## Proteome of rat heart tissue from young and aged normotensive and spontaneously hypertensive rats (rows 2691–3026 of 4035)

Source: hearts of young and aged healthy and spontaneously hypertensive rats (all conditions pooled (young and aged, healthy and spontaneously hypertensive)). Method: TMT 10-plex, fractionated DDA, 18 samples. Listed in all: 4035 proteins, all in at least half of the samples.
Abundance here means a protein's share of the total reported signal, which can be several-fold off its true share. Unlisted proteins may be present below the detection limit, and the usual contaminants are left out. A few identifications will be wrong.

| gene or accession | amount (ppm) | found in |
| --- | --- | --- |
| XP_006256255.1 | 49 | 18/18 |
| NP_001009688.1 | 49 | 18/18 |
| XP_006254328.1 | 49 | 18/18 |
| NP_001128061.1 | 49 | 18/18 |
| NP_001171543.1 | 49 | 18/18 |
| XP_017452983.1 | 49 | 9/18 |
| XP_006230411.1 | 49 | 18/18 |
| Slc28a2 | 49 | 18/18 |
| C6 | 49 | 9/18 |
| Ccdc22 | 48 | 18/18 |
| Mrpl40 | 48 | 9/18 |
| XP_006250168.1 | 48 | 18/18 |
| XP_343884.5 | 48 | 18/18 |
| Fmo3 | 48 | 9/18 |
| Snu13 | 48 | 18/18 |
| NP_001101932.2 | 48 | 9/18 |
| XP_006244396.3 | 48 | 18/18 |
| Slc20a2 | 48 | 18/18 |
| Mt-atp8 | 48 | 18/18 |
| Mospd1 | 48 | 18/18 |
| NP_001104263.1 | 48 | 18/18 |
| XP_006244526.1 | 48 | 18/18 |
| XP_006252229.1 | 48 | 18/18 |
| Trim55 | 48 | 18/18 |
| NP_997699.2 | 48 | 18/18 |
| Ndufaf3 | 48 | 18/18 |
| XP_008762062.1 | 48 | 18/18 |
| Nt5c3b | 48 | 18/18 |
| NP_001099777.2 | 48 | 18/18 |
| Arfgef1 | 48 | 18/18 |
| Scamp1 | 48 | 18/18 |
| Rabep2 | 48 | 9/18 |
| Tubb3 | 48 | 18/18 |
| NP_001100165.1 | 48 | 18/18 |
| XP_017457324.1 | 48 | 18/18 |
| XP_006256182.1 | 48 | 18/18 |
| NP_001108493.1 | 48 | 18/18 |
| NP_113755.1 | 48 | 18/18 |
| NP_955418.1 | 48 | 18/18 |
| Selenop | 48 | 18/18 |
| XP_006235766.1 | 48 | 18/18 |
| XP_006230184.2 | 47 | 18/18 |
| Tamm41 | 47 | 18/18 |
| XP_003750915.1 | 47 | 18/18 |
| Dhps | 47 | 18/18 |
| Pycr3 | 47 | 18/18 |
| Thrap3 | 47 | 18/18 |
| XP_006240273.1 | 47 | 18/18 |
| Rwdd1 | 47 | 9/18 |
| Hdgfl3 | 47 | 9/18 |
| NP_001100082.1 | 47 | 18/18 |
| NP_037219.2 | 47 | 18/18 |
| XP_008768557.1 | 47 | 18/18 |
| NP_001011894.1 | 47 | 18/18 |
| Pcna | 47 | 18/18 |
| Dnajc8 | 47 | 18/18 |
| NP_001292192.1 | 47 | 18/18 |
| Armc10 | 47 | 18/18 |
| NP_001102551.1 | 47 | 18/18 |
| Mogs | 47 | 18/18 |
| Dpep1 | 47 | 18/18 |
| Naa35 | 47 | 18/18 |
| NP_001100014.1 | 46 | 18/18 |
| NP_001094139.1 | 46 | 18/18 |
| NP_001102498.1 | 46 | 9/18 |
| NP_001013223.2 | 46 | 18/18 |
| XP_006242719.1 | 46 | 18/18 |
| NP_001101729.1 | 46 | 9/18 |
| Nherf1 | 46 | 18/18 |
| XP_017449924.1 | 46 | 18/18 |
| Rhot2 | 46 | 18/18 |
| XP_006243497.1 | 46 | 9/18 |
| Bles03 | 46 | 18/18 |
| XP_006251805.1 | 46 | 18/18 |
| XP_006233726.1 | 46 | 18/18 |
| Set | 46 | 18/18 |
| NP_001029360.1 | 46 | 18/18 |
| Pde2a | 46 | 18/18 |
| XP_006245382.1 | 46 | 9/18 |
| F12 | 46 | 18/18 |
| Fdps | 46 | 18/18 |
| Cr1l | 46 | 18/18 |
| Ube2f | 46 | 18/18 |
| NP_001296733.1 | 45 | 18/18 |
| XP_006241582.1 | 45 | 18/18 |
| Tubb2a | 45 | 18/18 |
| S100a4 | 45 | 18/18 |
| Coq4 | 45 | 18/18 |
| NP_203501.1 | 45 | 9/18 |
| NP_001013211.1 | 45 | 18/18 |
| NP_067726.3 | 45 | 18/18 |
| XP_001059757.1 | 45 | 9/18 |
| XP_017445540.1 | 45 | 18/18 |
| Adi1 | 45 | 18/18 |
| Pdcd10 | 45 | 18/18 |
| NP_001029070.1 | 45 | 18/18 |
| NP_001102493.1 | 45 | 18/18 |
| Ptpn6 | 45 | 18/18 |
| Uqcc3 | 45 | 18/18 |
| XP_006240240.1 | 45 | 18/18 |
| XP_006234089.1 | 45 | 18/18 |
| NP_001178887.1 | 45 | 18/18 |
| NP_001101360.1 | 45 | 18/18 |
| Cd38 | 45 | 18/18 |
| XP_006255996.1 | 45 | 18/18 |
| NP_001120769.1 | 45 | 18/18 |
| NP_001100332.1 | 45 | 18/18 |
| NP_001128427.1 | 45 | 18/18 |
| NP_001182417.1 | 45 | 18/18 |
| Tmod2 | 45 | 18/18 |
| XP_006241049.1 | 45 | 18/18 |
| Ybx3 | 45 | 18/18 |
| XP_008762238.1 | 45 | 18/18 |
| Zc3h15 | 45 | 18/18 |
| Isyna1 | 44 | 9/18 |
| XP_006231744.2 | 44 | 9/18 |
| XP_017448623.1 | 44 | 18/18 |
| XP_001057307.5 | 44 | 18/18 |
| NP_001017499.1 | 44 | 18/18 |
| Taok1 | 44 | 9/18 |
| Zranb2 | 44 | 18/18 |
| XP_006244632.1 | 44 | 18/18 |
| XP_008767122.1 | 44 | 18/18 |
| NP_742016.2 | 44 | 18/18 |
| XP_006244096.1 | 44 | 9/18 |
| Hmgn5 | 44 | 18/18 |
| NP_001103835.1 | 44 | 18/18 |
| NP_001099472.1 | 44 | 18/18 |
| Pik3r1 | 44 | 18/18 |
| XP_006228179.1 | 44 | 18/18 |
| NP_001121783.1 | 44 | 18/18 |
| NP_445940.1 | 44 | 18/18 |
| Patj | 44 | 18/18 |
| Tmem41b | 44 | 18/18 |
| Phkg1 | 44 | 18/18 |
| XP_006242481.1 | 44 | 9/18 |
| XP_008765968.1 | 43 | 18/18 |
| XP_017456806.1 | 43 | 18/18 |
| XP_006256525.1 | 43 | 18/18 |
| NP_001102224.1 | 43 | 18/18 |
| Gabarapl2 | 43 | 9/18 |
| NP_001128359.1 | 43 | 18/18 |
| XP_006251449.1 | 43 | 18/18 |
| Mri1 | 43 | 18/18 |
| NP_001102135.1 | 43 | 18/18 |
| XP_006229372.1 | 43 | 18/18 |
| Pgam5 | 43 | 9/18 |
| XP_006246935.1 | 43 | 9/18 |
| Lgals5 | 43 | 9/18 |
| XP_017450448.1 | 43 | 18/18 |
| NP_001100115.1 | 43 | 9/18 |
| NP_671742.1 | 43 | 18/18 |
| Hspa2 | 43 | 9/18 |
| Brox | 43 | 18/18 |
| Lypla2 | 43 | 18/18 |
| Tmem106b | 43 | 18/18 |
| XP_006239145.1 | 43 | 9/18 |
| S100a8 | 43 | 18/18 |
| NP_001102538.1 | 43 | 18/18 |
| XP_236774.5 | 43 | 18/18 |
| H1-1 | 43 | 18/18 |
| XP_006234278.1 | 43 | 18/18 |
| XP_006230072.1 | 43 | 9/18 |
| Gsta6 | 43 | 18/18 |
| Arglu1 | 43 | 18/18 |
| NP_001015029.2 | 43 | 18/18 |
| Ufsp2 | 43 | 9/18 |
| Fah | 43 | 18/18 |
| NP_001101269.1 | 43 | 18/18 |
| Lyn | 42 | 18/18 |
| Fem1a | 42 | 9/18 |
| Dnajb11 | 42 | 18/18 |
| Bloc1s1 | 42 | 9/18 |
| XP_006232842.1 | 42 | 18/18 |
| Babam2 | 42 | 18/18 |
| XP_006228338.1 | 42 | 18/18 |
| XP_017445833.1 | 42 | 18/18 |
| NP_001093940.1 | 42 | 9/18 |
| XP_017451796.1 | 42 | 18/18 |
| Arf5 | 42 | 18/18 |
| XP_006252864.1 | 42 | 18/18 |
| Anpep | 42 | 18/18 |
| NP_001257718.1 | 42 | 18/18 |
| Tmem43 | 42 | 18/18 |
| Cog6 | 42 | 18/18 |
| NP_001099969.1 | 42 | 18/18 |
| XP_006243000.1 | 42 | 18/18 |
| NP_001101135.1 | 42 | 18/18 |
| NP_001099675.1 | 42 | 9/18 |
| Araf | 42 | 18/18 |
| Rpl27a | 42 | 18/18 |
| Rab5a | 42 | 18/18 |
| NP_001065244.1 | 42 | 18/18 |
| NP_001101311.1 | 42 | 18/18 |
| Apoa2 | 42 | 18/18 |
| XP_006242999.1 | 42 | 18/18 |
| NP_446112.1 | 41 | 18/18 |
| XP_006256527.1 | 41 | 18/18 |
| NP_001258525.1 | 41 | 18/18 |
| XP_006238834.1 | 41 | 9/18 |
| XP_006243472.1 | 41 | 18/18 |
| Rps27l | 41 | 18/18 |
| XP_017453124.1 | 41 | 18/18 |
| Rab4a | 41 | 18/18 |
| Map2k5 | 41 | 9/18 |
| XP_006255331.1 | 41 | 9/18 |
| NP_001101096.1 | 41 | 18/18 |
| Mybbp1a | 41 | 18/18 |
| Tm9sf2 | 41 | 18/18 |
| Rps15 | 41 | 18/18 |
| Arfgap3 | 41 | 9/18 |
| XP_017449556.1 | 41 | 18/18 |
| NP_001178672.1 | 41 | 18/18 |
| NP_001008829.1 | 41 | 18/18 |
| NP_445792.2 | 41 | 18/18 |
| NP_775159.1 | 41 | 18/18 |
| XP_017456473.1 | 41 | 9/18 |
| NP_001103034.1 | 41 | 18/18 |
| Lin7c | 41 | 18/18 |
| XP_233435.5 | 40 | 9/18 |
| Sgpl1 | 40 | 18/18 |
| Sardh | 40 | 18/18 |
| Capza1 | 40 | 18/18 |
| Smim12 | 40 | 18/18 |
| XP_577104.3 | 40 | 18/18 |
| XP_006230413.1 | 40 | 18/18 |
| Gmfb | 40 | 9/18 |
| Tmem14c | 40 | 18/18 |
| Emc3 | 40 | 18/18 |
| Crppa | 40 | 18/18 |
| XP_003749910.1 | 40 | 18/18 |
| Rpl31 | 40 | 9/18 |
| Scrn1 | 40 | 18/18 |
| XP_017451679.1 | 40 | 9/18 |
| NP_001101593.1 | 40 | 18/18 |
| NP_001029301.1 | 40 | 18/18 |
| Psmb10 | 40 | 18/18 |
| XP_008761577.1 | 40 | 9/18 |
| Ndrg1 | 40 | 18/18 |
| XP_008770366.1 | 40 | 18/18 |
| Trappc4 | 40 | 18/18 |
| XP_006257184.1 | 40 | 9/18 |
| Dpp7 | 40 | 18/18 |
| Csdc2 | 40 | 18/18 |
| Fcgrt | 40 | 18/18 |
| NP_077373.2 | 39 | 18/18 |
| XP_017444605.1 | 39 | 18/18 |
| Ass1 | 39 | 9/18 |
| XP_006250303.1 | 39 | 18/18 |
| NP_001119565.1 | 39 | 18/18 |
| NP_001020576.2 | 39 | 9/18 |
| Map6 | 39 | 18/18 |
| NP_001257714.1 | 39 | 9/18 |
| NP_001102480.1 | 39 | 18/18 |
| XP_006235464.1 | 39 | 18/18 |
| XP_003748887.1 | 39 | 18/18 |
| Ptpn1 | 39 | 18/18 |
| XP_008759000.1 | 39 | 9/18 |
| XP_008761096.1 | 39 | 9/18 |
| NP_001128591.2 | 39 | 18/18 |
| Appl2 | 39 | 18/18 |
| NP_808788.1 | 39 | 18/18 |
| Q5U2Q3 | 39 | 18/18 |
| NP_001178717.1 | 39 | 18/18 |
| Dynll1 | 39 | 9/18 |
| XP_008757177.1 | 39 | 18/18 |
| XP_017447168.1 | 39 | 18/18 |
| NP_001101913.1 | 39 | 18/18 |
| NP_001103007.1 | 38 | 18/18 |
| Rab2a | 38 | 18/18 |
| XP_002729954.2 | 38 | 9/18 |
| NP_001019941.1 | 38 | 9/18 |
| NP_001258235.1 | 38 | 18/18 |
| Poglut3 | 38 | 18/18 |
| Ncstn | 38 | 18/18 |
| Smpd2 | 38 | 9/18 |
| XP_008759111.1 | 38 | 18/18 |
| XP_017445290.1 | 38 | 9/18 |
| Ykt6 | 38 | 18/18 |
| NP_036857.2 | 38 | 18/18 |
| XP_006245321.1 | 38 | 18/18 |
| Kif5a | 38 | 9/18 |
| Dkc1 | 38 | 18/18 |
| XP_006257416.1 | 38 | 18/18 |
| Mtmr6 | 38 | 18/18 |
| Gdpd1 | 38 | 9/18 |
| XP_017449720.1 | 38 | 15/18 |
| NP_001178696.1 | 38 | 18/18 |
| Gnl1 | 38 | 18/18 |
| Uba5 | 38 | 18/18 |
| XP_008769054.1 | 38 | 18/18 |
| NP_001034122.1 | 38 | 18/18 |
| XP_006242706.1 | 38 | 18/18 |
| Timm10b | 38 | 18/18 |
| XP_006233513.1 | 38 | 9/18 |
| XP_006246509.1 | 38 | 18/18 |
| Gtpbp1 | 37 | 18/18 |
| NP_001101459.1 | 37 | 18/18 |
| Ccdc90b | 37 | 18/18 |
| XP_017454859.1 | 37 | 9/18 |
| Mt1 | 37 | 18/18 |
| NP_001103014.1 | 37 | 18/18 |
| C8b | 37 | 18/18 |
| Ist1 | 37 | 18/18 |
| NP_001100067.1 | 37 | 18/18 |
| NP_001008283.1 | 37 | 18/18 |
| XP_003751553.1 | 37 | 18/18 |
| NP_001164067.1 | 37 | 18/18 |
| Hmox2 | 37 | 18/18 |
| XP_233805.5 | 37 | 18/18 |
| XP_017453445.1 | 37 | 18/18 |
| XP_006249003.1 | 37 | 18/18 |
| NP_001258019.1 | 37 | 18/18 |
| NP_001102854.1 | 37 | 18/18 |
| Rab8b | 37 | 18/18 |
| Trip10 | 37 | 18/18 |
| XP_003749503.2 | 37 | 9/18 |
| NP_001164005.2 | 37 | 18/18 |
| Cdc5l | 37 | 18/18 |
| NP_001182174.1 | 36 | 9/18 |
| XP_006246444.1 | 36 | 18/18 |
| Adprh | 36 | 18/18 |
| Prnp | 36 | 18/18 |
| XP_006247296.1 | 36 | 18/18 |
| NP_001009602.1 | 36 | 18/18 |
| NP_001102320.1 | 36 | 9/18 |
| Steap4 | 36 | 18/18 |
| NP_001100129.1 | 36 | 18/18 |
| Lyrm2 | 36 | 9/18 |
| NP_001102688.1 | 36 | 18/18 |
| XP_017450167.1 | 36 | 18/18 |
| NP_942051.1 | 36 | 18/18 |
| Arl1 | 36 | 18/18 |
| Myo1e | 36 | 18/18 |
| Elac2 | 36 | 18/18 |
| NP_001101274.1 | 36 | 18/18 |